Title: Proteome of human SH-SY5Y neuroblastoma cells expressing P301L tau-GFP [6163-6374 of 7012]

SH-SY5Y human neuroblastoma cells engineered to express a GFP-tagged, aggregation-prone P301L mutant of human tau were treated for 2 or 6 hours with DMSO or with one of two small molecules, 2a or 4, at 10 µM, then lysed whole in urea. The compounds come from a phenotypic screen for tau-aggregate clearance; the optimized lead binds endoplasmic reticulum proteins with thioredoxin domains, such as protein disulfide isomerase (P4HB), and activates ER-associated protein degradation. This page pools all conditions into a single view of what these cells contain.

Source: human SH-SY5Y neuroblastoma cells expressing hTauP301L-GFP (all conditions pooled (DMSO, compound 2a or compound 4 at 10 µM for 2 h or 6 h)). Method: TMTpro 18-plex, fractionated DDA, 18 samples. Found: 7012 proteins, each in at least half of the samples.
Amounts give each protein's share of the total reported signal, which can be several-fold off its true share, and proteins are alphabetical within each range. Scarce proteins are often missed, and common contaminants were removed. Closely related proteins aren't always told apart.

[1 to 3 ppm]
symbol	protein
ADAMTS9	A disintegrin and metalloproteinase with thrombospondin motifs 9
ADAT2	tRNA-specific adenosine deaminase 2
ADRA2A	Alpha-2A adrenergic receptor
ALAD	Delta-aminolevulinic acid dehydratase
ANKMY2	Ankyrin repeat and MYND domain-containing protein 2
APLP1	Amyloid beta precursor like protein 1
APPBP2	Amyloid protein-binding protein 2
ARF3	ADP-ribosylation factor 3
ARHGAP10	Rho GTPase-activating protein 10
ARL15	ADP-ribosylation factor-like protein 15
ATAD3B	ATPase family AAA domain-containing protein 3B
ATF7	Cyclic AMP-dependent transcription factor ATF-7
ATG2A	Autophagy-related protein 2 homolog A
ATG4C	Cysteine protease ATG4C
ATP6V1G2	V-type proton ATPase subunit G 2
ATP9A	Probable phospholipid-transporting ATPase IIA
AZI2	5-azacytidine-induced protein 2
B4GALNT1	Beta-1,4 N-acetylgalactosaminyltransferase 1
B4GALT3	Beta-1,4-galactosyltransferase 3
BBS2	BBSome complex member BBS2
BCDIN3D	RNA 5'-monophosphate methyltransferase
BEGAIN	Brain-enriched guanylate kinase-associated protein
BLTP3A	Bridge-like lipid transfer protein family member 3A
CCNT2	Cyclin-T2
CDC25B	M-phase inducer phosphatase 2
CDKN1B	Cyclin-dependent kinase inhibitor 1B
CENPE	Centromere-associated protein E
CENPL	Centromere protein L
CENPN	Centromere protein N
CEP85	Centrosomal protein of 85 kDa
CEP95	Centrosomal protein of 95 kDa
CFAP410	Cilia- and flagella-associated protein 410
CHAC2	Glutathione-specific gamma-glutamylcyclotransferase 2
CHRM1	Muscarinic acetylcholine receptor M1
CLK4	Dual specificity protein kinase CLK4
CLYBL	Citramalyl-CoA lyase, mitochondrial
COPRS	Coordinator of PRMT5 and differentiation stimulator
CRH	Corticoliberin
CRTC2	CREB-regulated transcription coactivator 2
CUL7	Cullin-7
DAAM1	Disheveled-associated activator of morphogenesis 1
DAPK1	Death-associated protein kinase 1
DENND1A	DENN domain-containing protein 1A
DGKI	Diacylglycerol kinase iota
DIAPH3	Protein diaphanous homolog 3
DMAC2L	ATP synthase subunit s, mitochondrial
DMWD	Dystrophia myotonica WD repeat-containing protein
DNAL1	Dynein axonemal light chain 1
DNLZ	DNL-type zinc finger protein
DPP8	Dipeptidyl peptidase 8
DTNA	Dystrobrevin alpha
DYNC2I1	Cytoplasmic dynein 2 intermediate chain 1
ENGASE	Cytosolic endo-beta-N-acetylglucosaminidase
EPHA2	Ephrin type-A receptor 2
ERICH1	Glutamate-rich protein 1
EXO1	Exonuclease 1
F8A1	40-kDa huntingtin-associated protein
FAIM	Fas apoptotic inhibitory molecule 1
FAM193B	Protein FAM193B
FAM219B	Protein FAM219B
FAM241B	Protein FAM241B
FAM76A	Protein FAM76A
FANCG	Fanconi anemia group G protein
FARP2	FERM, ARHGEF and pleckstrin domain-containing protein 2
FBXW11	F-box/WD repeat-containing protein 11
FGD1	FYVE, RhoGEF and PH domain-containing protein 1
FHOD3	FH1/FH2 domain-containing protein 3
FIG4	Polyphosphoinositide phosphatase
FIRRM	FIGNL1-interacting regulator of recombination and mitosis
FIZ1	Flt3-interacting zinc finger protein 1
FRRS1L	DOMON domain-containing protein FRRS1L
GALNT7	N-acetylgalactosaminyltransferase 7
GATM	Glycine amidinotransferase, mitochondrial
GPATCH2	G patch domain-containing protein 2
GTF2IRD1	General transcription factor II-I repeat domain-containing protein 1
HMCN1	Hemicentin-1
HMOX1	Heme oxygenase 1
HPCAL4	Hippocalcin-like protein 4
IBTK	Inhibitor of Bruton tyrosine kinase
IFT20	Intraflagellar transport protein 20 homolog
INPP1	Inositol polyphosphate 1-phosphatase
KAT6B	Histone acetyltransferase KAT6B
KBTBD7	Kelch repeat and BTB domain-containing protein 7
KIAA1671	Uncharacterized protein KIAA1671
KLF12	Krueppel-like factor 12
LAGE3	EKC/KEOPS complex subunit LAGE3
LATS1	Serine/threonine-protein kinase LATS1
LIN28B	Protein lin-28 homolog B
MAML1	Mastermind-like protein 1
MAN1A2	Mannosyl-oligosaccharide 1,2-alpha-mannosidase IB
MAN2C1	Alpha-mannosidase 2C1
MAP2K3	Dual specificity mitogen-activated protein kinase kinase 3
MARF1	Meiosis regulator and mRNA stability factor 1
MARS2	Methionine--tRNA ligase, mitochondrial
MAU2	MAU2 chromatid cohesion factor homolog
MCAT	Malonyl-CoA-acyl carrier protein transacylase, mitochondrial
MCPH1	Microcephalin
MED7	Mediator of RNA polymerase II transcription subunit 7
MEX3C	RNA-binding E3 ubiquitin-protein ligase MEX3C
MGRN1	E3 ubiquitin-protein ligase MGRN1
MMP2	72 kDa type IV collagenase
MMS22L	Protein MMS22-like
MON1B	Vacuolar fusion protein MON1 homolog B
MOSPD3	Motile sperm domain-containing protein 3
MRGBP	MRG/MORF4L-binding protein
MRM1	rRNA methyltransferase 1, mitochondrial
MTM1	Myotubularin
MTRF1L	Peptide chain release factor 1-like, mitochondrial
MTSS2	Protein MTSS 2
MZT1	Mitotic-spindle organizing protein 1
NAA38	N-alpha-acetyltransferase 38, NatC auxiliary subunit
NAB1	NGFI-A-binding protein 1
NBR1	Next to BRCA1 gene 1 protein
NCALD	Neurocalcin-delta
NCKAP5L	Nck-associated protein 5-like
NCOA2	Nuclear receptor coactivator 2
NDRG2	Protein NDRG2
NFIX	Nuclear factor 1 X-type
NGLY1	Peptide-N(4)-(N-acetyl-beta-glucosaminyl)asparagine amidase
NICOL1	NELL2-interacting cell ontogeny regulator 1
NKTR	NK-tumor recognition protein
NLRX1	NLR family member X1
NOTCH2	Neurogenic locus notch homolog protein 2
NPAT	Protein NPAT
NR2C1	Nuclear receptor subfamily 2 group C member 1
NSMAF	Protein FAN
NT5DC3	5'-nucleotidase domain-containing protein 3
NUDT6	Nucleoside diphosphate-linked moiety X motif 6
OAS1	2'-5'-oligoadenylate synthase 1
PALM3	Paralemmin-3
PARS2	Probable proline--tRNA ligase, mitochondrial
PDE5A	cGMP-specific 3',5'-cyclic phosphodiesterase
PDP1	[Pyruvate dehydrogenase [acetyl-transferring]]-phosphatase 1, mitochondrial
PEX16	Peroxisomal membrane protein PEX16
PHF12	PHD finger protein 12
PI4KB	Phosphatidylinositol 4-kinase beta
PITPNM1	Membrane-associated phosphatidylinositol transfer protein 1
POLR3G	DNA-directed RNA polymerase III subunit RPC7
PPEF1	Serine/threonine-protein phosphatase with EF-hands 1
PPP3CC	Serine/threonine-protein phosphatase 2B catalytic subunit gamma isoform
PRKD2	Serine/threonine-protein kinase D2
PTPN13	Tyrosine-protein phosphatase non-receptor type 13
PWWP2B	PWWP domain-containing protein 2B
RAB3IP	Rab-3A-interacting protein
RBM20	RNA-binding protein 20
RBM23	Probable RNA-binding protein 23
RELL1	RELT-like protein 1
RFX7	DNA-binding protein RFX7
RHOBTB3	Rho-related BTB domain-containing protein 3
RNF187	E3 ubiquitin-protein ligase RNF187
RSAD1	Radical S-adenosyl methionine domain-containing protein 1, mitochondrial
RUNDC1	RUN domain-containing protein 1
RUNX1T1	Protein CBFA2T1
SAV1	Protein salvador homolog 1
SDHAF3	Succinate dehydrogenase assembly factor 3, mitochondrial
SEPHS2	Selenide, water dikinase 2
SETDB2	Histone-lysine N-methyltransferase SETDB2
SFMBT1	Scm-like with four MBT domains protein 1
SHANK2	SH3 and multiple ankyrin repeat domains protein 2
SLC10A4	Sodium/bile acid cotransporter 4
SLC25A12	Electrogenic aspartate/glutamate antiporter SLC25A12, mitochondrial
SMG5	Nonsense-mediated mRNA decay factor SMG5
SNX33	Sorting nexin-33
SP4	Transcription factor Sp4
SRCIN1	SRC kinase signaling inhibitor 1
SRRM4	Serine/arginine repetitive matrix protein 4
SSBP2	Single-stranded DNA-binding protein 2
SSTR2	Somatostatin receptor type 2
STARD3	StAR-related lipid transfer protein 3
SYNE3	Nesprin-3
SYNJ2	Synaptojanin-2
SYT4	Synaptotagmin-4
SZT2	KICSTOR complex protein SZT2
TAPT1	Transmembrane anterior posterior transformation protein 1 homolog
TARS3	Threonine--tRNA ligase 2, cytoplasmic
TBC1D10A	TBC1 domain family member 10A
TBC1D25	TBC1 domain family member 25
TBKBP1	TANK-binding kinase 1-binding protein 1
TEDC1	Tubulin epsilon and delta complex protein 1
TEX30	Testis-expressed protein 30
TMEM115	Transmembrane protein 115
TMEM132A	Transmembrane protein 132A
TMEM192	Transmembrane protein 192
TMEM237	Transmembrane protein 237
TMTC4	Protein O-mannosyl-transferase TMTC4
TPBG	Trophoblast glycoprotein
TRNAU1AP	tRNA selenocysteine 1-associated protein 1
TSPYL4	Testis-specific Y-encoded-like protein 4
TTC9	Tetratricopeptide repeat protein 9A
TYSND1	Peroxisomal leader peptide-processing protease
UMAD1	UBAP1-MVB12-associated (UMA)-domain containing protein 1
UPF3A	Regulator of nonsense transcripts 3A
USP37	Ubiquitin carboxyl-terminal hydrolase 37
UXS1	UDP-glucuronic acid decarboxylase 1
WDR83	WD repeat domain-containing protein 83
XPA	DNA repair protein complementing XP-A cells
YAE1	Protein YAE1 homolog
YBX2	Y-box-binding protein 2
ZBED5	Zinc finger BED domain-containing protein 5
ZFAND3	AN1-type zinc finger protein 3
ZNF124	Zinc finger protein 124
ZNF197	Zinc finger protein 197
ZNF277	Zinc finger protein 277
ZNF302	Zinc finger protein 302
ZNF317	Zinc finger protein 317
ZNF408	Zinc finger protein 408
ZNF513	Zinc finger protein 513
ZNF580	Zinc finger protein 580
ZNF691	Zinc finger protein 691
ZNF711	Zinc finger protein 711
ZNFX1	NFX1-type zinc finger-containing protein 1
ZNRF2	E3 ubiquitin-protein ligase ZNRF2